## LOC100817254 Arf-GAP domain-containing protein, Glycine max

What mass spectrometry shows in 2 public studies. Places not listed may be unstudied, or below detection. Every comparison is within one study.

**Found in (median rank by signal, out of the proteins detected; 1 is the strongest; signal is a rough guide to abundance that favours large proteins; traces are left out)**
  leaf: no. 4500 of 7200 (1 study)

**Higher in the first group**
  flooding (2 days) vs non-flooded, in wild type, in roots including hypocotyl of 4-day-old soybean seedlings, cultivar Enrei: quantified only in WT flooded (n=3)
  flooding (2 days) vs non-flooded, in mutant line, in roots including hypocotyl of 4-day-old soybean seedlings, flooding-tolerant mutant line: quantified only in Mutant flooded (n=3)